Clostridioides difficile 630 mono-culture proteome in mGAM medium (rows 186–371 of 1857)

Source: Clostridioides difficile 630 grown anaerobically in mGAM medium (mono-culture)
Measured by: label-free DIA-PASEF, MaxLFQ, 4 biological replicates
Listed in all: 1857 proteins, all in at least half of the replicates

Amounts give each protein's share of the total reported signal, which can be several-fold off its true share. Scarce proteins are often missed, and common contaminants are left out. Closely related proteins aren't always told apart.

symbol	accession	description	abundance (ppm)	found in
CD630_30280	Q184L7	Phosphosugar isomerase	1100	4/4
rpmA	Q18B22	Large ribosomal subunit protein bL27	1100	4/4
tkt1	Q185J6	Transketolase, N-terminal (Sedoheptulose-7-phosphate:D-glyceraldehyde-3-phosphate glycolaldehydetransferase)	1100	4/4
fliF	Q18CY4	Flagellar M-ring protein	1100	4/4
alaS	Q18BE7	Alanine--tRNA ligase	1100	4/4
minD	Q18B12	Septum site-determining protein MinD	1100	4/4
rpsU	Q182D5	Small ribosomal subunit protein bS21	1100	4/4
der	Q182W6	GTPase Der	1100	4/4
CD630_15360	Q18C55	Ferredoxin--NADP(+) reductase subunit alpha	1000	4/4
sspB	Q17ZZ3	Small, acid-soluble spore protein beta	1000	4/4
fabF	Q18B43	3-oxoacyl-[acyl-carrier-protein] synthase 2	1000	4/4
CD630_08450	Q18A39	Nuclease	1000	4/4
norV	Q18B19	Anaerobic nitric oxide reductase flavorubredoxin (FlRd) (FlavoRb)	1000	4/4
CD630_21810	Q185W9	Alpha/beta hydrolase	1000	4/4
murD	Q182Y7	UDP-N-acetylmuramoylalanine--D-glutamate ligase	1000	4/4
murC	Q181B7	UDP-N-acetylmuramate--L-alanine ligase	1000	4/4
xpt	Q185K4	Xanthine phosphoribosyltransferase	1000	4/4
grdC	Q185M4	Glycine reductase complex component C subunit beta (Protein PC beta)	1000	4/4
rplF	Q18CH5	Large ribosomal subunit protein uL6	990	4/4
CD630_30270	Q184L4	PTS system, glucose-like IIA component	980	4/4
glnS	Q188C8	Glutamine--tRNA ligase	980	4/4
buk2	Q181W4	Probable butyrate kinase	980	4/4
CD630_02090	Q18CU8	Tagatose 6-phosphate kinase	970	4/4
CD630_01760	Q18CR6	Oxidoreductase, NAD/FAD binding subunit	970	4/4
glmS	Q18CK9	Glutamine--fructose-6-phosphate aminotransferase [isomerizing]	960	4/4
rplQ	Q18CI8	Large ribosomal subunit protein bL17	960	4/4
trxB3	Q185M7	Thioredoxin reductase	960	4/4
thiH	Q185U4	Thiamine biosynthesis protein ThiH	960	4/4
hpt	Q183C4	Hypoxanthine phosphoribosyltransferase	960	4/4
aspC	Q18CJ7	Aminotransferase	950	4/4
metK	Q18CL7	S-adenosylmethionine synthase	950	4/4
dltC	Q183T8	D-alanyl carrier protein	950	4/4
CD630_17110	Q186R7	UPF0145 protein CD630_17110	940	4/4
ppiB	Q18D70	Peptidyl-prolyl cis-trans isomerase	940	4/4
CD630_02720	Q18D11	Uncharacterized protein	930	4/4
iscS2	Q18BE4	Cysteine desulfurase IscS	930	4/4
dnaN	Q18C88	Beta sliding clamp	930	4/4
rny	Q18BJ3	Ribonuclease Y	920	4/4
upp	Q180X8	Uracil phosphoribosyltransferase	910	4/4
spo0A	Q18B74	Stage 0 sporulation protein A homolog	910	4/4
iunH	Q186N9	Nucleoside hydrolase, IUNH family	910	4/4
CD630_34560	Q180V5	5-formyltetrahydrofolate cyclo-ligase	910	4/4
CD630_27520	Q183I7	Uncharacterized protein	900	4/4
valS	Q180A1	Valine--tRNA ligase	880	4/4
prfA	Q180Y2	Peptide chain release factor 1	880	4/4
pycA	Q18CA4	Pyruvate carboxylase	860	4/4
asd	Q17ZW9	Aspartate-semialdehyde dehydrogenase	860	4/4
CD630_16390	Q186J3	Tellurite associated resistance protein	850	4/4
CD630_04890	Q188T0	phosphoribosylaminoimidazolesuccinocarboxamide synthase	830	4/4
CD630_16930	Q186Q2	Dinitrogenase iron-molybdenum cofactor	830	4/4
CD630_16840	Q186P0	Radical SAM superfamily protein	830	4/4
dnaJ	Q182E7	Chaperone protein DnaJ	830	4/4
CD630_17300	Q186T9	Iron-sulfur cluster carrier protein	820	4/4
CD630_23820	Q181W7	Pyridoxal phosphate-dependent transferase	820	4/4
CD630_00290	Q18CB1	Membrane protein	820	4/4
plfB	Q189V5	Formate acetyltransferase	820	4/4
CD630_17790	Q186Y8	tRNA(Ile)-lysidine/2-thiocytidine synthase N-terminal domain-containing protein	820	4/4
CD630_03920	Q188H9	Radical SAM-family protein	810	4/4
adk	Q18CH9	Adenylate kinase	810	4/4
CD630_25020	Q182I8	Pyridoxal phosphate-dependent transferase	810	4/4
CD630_01750	Q18CR7	Oxidoreductase, Fe-S subunit	800	4/4
murA	Q18CL1	UDP-N-acetylglucosamine 1-carboxyvinyltransferase	790	4/4
tal	Q185K3	Probable transaldolase	790	4/4
ddl	Q18BS9	D-alanine--D-alanine ligase	790	4/4
CD630_18950	Q187K4	Membrane protein	790	4/4
CD630_14170	Q18BT6	ATP-binding protein	790	4/4
CD630_01140	Q18CK2	Atp/gtp-binding protein	790	4/4
nadE	Q189Z0	NH(3)-dependent NAD(+) synthetase	790	4/4
glyA	Q183G0	Serine hydroxymethyltransferase	790	4/4
galE	Q183E8	UDP-glucose 4-epimerase	780	4/4
rho	Q180Y6	Transcription termination factor Rho	780	4/4
scpB	Q18BG3	Segregation and condensation protein B	780	4/4
gyrA	Q18C90	DNA gyrase subunit A	780	4/4
thrS	Q189B8	Threonine--tRNA ligase	770	4/4
CD630_07270	Q189S6	Bifunctional carbon monoxide dehydrogenase/acetyl-CoA synthase, methyltransferase subunit	770	4/4
CD630_36730	Q181S5	Stage 0 sporulation protein,DNA-binding protein Spo0J-like	770	4/4
CD630_02430	Q18CY1	Flagella glycosylation methyltransferase domain protein	760	4/4
CD630_13770	Q18BP9	Membrane protein	760	4/4
infC	Q189N1	Translation initiation factor IF-3	760	4/4
atpC1	Q180W6	ATP hydrolase epsilon chain	750	4/4
gcvPB	Q186L4	Probable glycine dehydrogenase (decarboxylating) subunit 2	750	4/4
CD630_08400	Q18A35	Isomerase/hydrolase	740	4/4
CD630_25230	Q182K9	bis(5'-nucleosyl)-tetraphosphatase (symmetrical)	740	4/4
cwp66	Q183M7	Cell surface protein cwp66	740	4/4
sdaB	Q17ZW7	L-serine dehydratase	740	4/4
spoVS	Q187P4	Stage V sporulation protein S	740	4/4
atpF	Q180X1	ATP synthase subunit b	740	4/4
CD630_34070	Q180Q5	Iron-only hydrogenase, catalytic subunit HymC-like	740	4/4
ispH	Q187C6	4-hydroxy-3-methylbut-2-enyl diphosphate reductase	730	4/4
pyk	Q180P2	Pyruvate kinase	730	4/4
trxB	Q186P9	Thioredoxin-disulfide reductase	730	4/4
nusA	Q18BH2	Transcription termination/antitermination protein NusA	730	4/4
efp	Q18BA9	Elongation factor P	720	4/4
rplK	Q18CE5	Large ribosomal subunit protein uL11	720	4/4
cwp84	Q183M1	Cell surface protein cwp84	720	4/4
gabT	Q185U6	4-aminobutyrate aminotransferase	720	4/4
CD630_08410	Q18A34	5-aminoimidazole-4-carboxamide ribonucleotide transformylase	720	4/4
CD630_35440	Q181E4	Transcriptional regulator, AsnC/Lrp family	710	4/4
grdA	Q185M6	Glycine reductase complex selenoprotein A (Selenocysteine)	700	4/4
secA1	Q18CN0	Protein translocase subunit SecA 1	690	4/4
CD630_09760	Q183Y1	Phage protein	690	4/4
guaA	Q18CT8	GMP synthase [glutamine-hydrolyzing]	690	4/4
CD630_00930	Q18CI3	Ribosomal protein L14E/L6E/L27E-like	690	4/4
nadD	Q182L2	Probable nicotinate-nucleotide adenylyltransferase	690	4/4
ptsH	Q183J2	PTS system, HPr protein	690	4/4
CD630_19530	Q187R2	Coenzyme F420:L-glutamate ligase-like domain-containing protein	680	4/4
ileS	Q182V2	Isoleucine--tRNA ligase	680	4/4
guaB	Q185K9	Inositol-5'-monophosphate dehydrogenase (IMP dehydrogenase) (IMPDH) (IMPD)	680	4/4
CD630_24470	Q182D4	Histidine triad (HIT) protein	670	4/4
CD630_08650	Q18A61	Protein-ADP-ribose hydrolase	650	4/4
CD630_30300	Q184L8	PTS system, glucose-like IIBC component	650	4/4
CD630_12190	Q18B83	DUF3866 family protein	650	4/4
prsA	Q185D5	peptidylprolyl isomerase	650	4/4
cwp6	Q183L9	N-acetylmuramoyl-L-alanine amidase,autolysin cwp6	650	4/4
CD630_16150	Q186H0	ABC-type transport system, permease	650	4/4
clpC	Q18CA9	Class III stress response-related ATPase, AAA+ superfamily	640	4/4
CD630_08740	Q18A68	ABC-type transport system, sugar-family ATP-binding protein	640	4/4
CD630_32520	Q17ZZ5	ribonucleoside-diphosphate reductase	630	4/4
ptb1	Q189Q9	Phosphate butyryltransferase (Phosphotransbutyrylase)	630	4/4
fabD	Q18B46	Malonyl CoA-acyl carrier protein transacylase	630	4/4
CD630_26230	Q182V8	Pyridoxal phosphate homeostasis protein	630	4/4
gcvTPA	Q186L1	Multifunctional fusion protein	630	4/4
CD630_23650	Q185N5	ABC-type transport system,nitrate/sulfonate/taurine extracellular solute-binding protein	630	4/4
CD630_16230	Q186H7	Oxidoreductase	620	4/4
CD630_24110	Q181Z6	Putative pyruvate, phosphate dikinase regulatory protein	620	4/4
glsA	Q189A6	Glutaminase	610	4/4
CD630_20680	Q188D7	ABC-type transport system, ATP-binding protein	610	4/4
uvrC	Q180Q8	UvrABC system protein C	610	4/4
CD630_12800	Q18BE3	Fe-s iron-sulfur cluster assembly protein, nifu family	610	4/4
secE	Q18CE2	Protein translocase subunit SecE	610	4/4
asnC	Q185B5	Asparagine--tRNA ligase	610	4/4
csrA	Q18CX3	Translational regulator CsrA	610	4/4
rpoZ	Q182S6	DNA-directed RNA polymerase subunit omega	610	4/4
cwp22	Q183E7	Cell wall protein cwp22	610	4/4
CD630_36700	Q181S2	cysteine desulfurase	610	4/4
CD630_36670	Q181S1	Selenium metabolism protein yedf	600	4/4
ansB	Q182K2	asparaginase	600	4/4
CD630_25610	Q182P9	Phosphatase	600	4/4
ssb1	Q181R6	Single-stranded DNA-binding protein	600	4/4
ermB	Q187X3	rRNA adenine N-6-methyltransferase	600	4/4
cysS	Q18CD5	Cysteine--tRNA ligase	590	4/4
CD630_19700	Q187T1	Enzyme, cyclase family	590	4/4
fabG	Q18B45	3-oxoacyl-[acyl-carrier-protein] reductase	590	4/4
CD630_25500	Q182N7	ABC-type transport system, sugar-family extracellular solute-binding protein	590	4/4
CD630_36690	Q181S4	Exported protein	590	4/4
spoIIAB	Q189W4	Anti-sigma F factor	590	4/4
rpiB2	Q180X7	Ribose-5-phosphate isomerase 2	580	4/4
dltA	Q183T6	D-alanine--D-alanyl carrier protein ligase	580	4/4
CD630_11250	Q18AY4	Nitroreductase-family protein	580	4/4
ftsY	Q18BB1	Signal recognition particle receptor FtsY	570	4/4
CD630_00190	Q18CA1	Glycosyl transferase	570	4/4
glyS	Q182B8	Glycine--tRNA ligase beta subunit	570	4/4
CD630_32370	Q17ZY4	Proline racemase	570	4/4
pip	Q184M8	Proline iminopeptidase	570	4/4
nrdD	Q18CJ6	Anaerobic ribonucleoside triphosphate reductase	570	4/4
gtaB	Q183E9	UTP--glucose-1-phosphate uridylyltransferase	570	4/4
CD630_07040	Q189P8	Metal-dependent phosphohydrolase	560	4/4
coaBC	Q182S7	Coenzyme A biosynthesis bifunctional protein CoaBC	560	4/4
CD630_25090	Q182J3	Glycoside hydrolase, family 4	560	4/4
atpH	Q180W9	ATP synthase subunit delta	550	4/4
CD630_27160	Q183F1	Uncharacterized protein	550	4/4
CD630_27490	Q183I6	Radical SAM-family protein	550	4/4
CD630_17920	Q187A2	L-threonine 3-dehydrogenase	550	4/4
ptsI	Q183J1	Phosphoenolpyruvate-protein phosphotransferase	550	4/4
atpA	Q184E7	V-type ATP synthase alpha chain	550	4/4
CD630_05610	Q189A3	Aldo/keto reductase putative ferredoxin	550	4/4
CD630_35610	Q181G2	Calycin-like domain-containing protein	540	4/4
CD630_17490	Q186V7	2-hydroxyacyl-CoA dehydratase	540	4/4
ssuA	Q18C04	ABC-type transport system,alkanesulfonates-family extracellular solute-binding protein	540	4/4
relA	Q183H8	GTP diphosphokinase	540	4/4
gyrB	Q18C89	DNA gyrase subunit B	540	4/4
CD630_26980	Q183D1	Membrane protein	540	3/4
miaB	Q187U6	tRNA-2-methylthio-N(6)-dimethylallyladenosine synthase	540	4/4
CD630_15290	Q18C49	ABC-type transport system, permease	540	4/4
CD630_28190	Q183Q8	Amino acid racemase	530	4/4
proS1	Q18CD2	Proline--tRNA ligase 1	530	4/4
serS1	Q18C97	Serine--tRNA ligase	530	4/4
FlbD	Q18CZ3	Flagellar protein FlbD	530	4/4
bglG4	Q184X6	Transcription antiterminator, PTS operon regulator, bglG4	530	4/4
CD630_12640	Q18BC7	Uncharacterized protein	530	4/4
CD630_02420	Q18CY2	Nucleoside triphosphate transferase	520	4/4
terD3	Q187B0	Tellurium resistance protein terD3	520	4/4
terD	Q186I7	Tellurium resistance protein terD	520	4/4
ppaC	Q18D73	inorganic diphosphatase	520	4/4
glmM	Q18CL0	Phosphoglucosamine mutase	520	4/4
CD630_25730	Q182R1	Hydrolase, HAD superfamily, subfamily IA	510	4/4